Os09g0461900 protein (Os09g0461900), Oryza sativa [Q67IZ7]

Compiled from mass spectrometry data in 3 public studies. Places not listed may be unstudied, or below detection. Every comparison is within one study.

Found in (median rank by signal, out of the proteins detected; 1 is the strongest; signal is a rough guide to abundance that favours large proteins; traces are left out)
• shoot (Oryza sativa with Rhizoctonia solani) — #2300 of 4300 (1 study)
• shoot — #2300 of 4300 (1 study)
• seedling — #2400 of 4200 (1 study)
• leaf — #3600 of 6200 (1 study)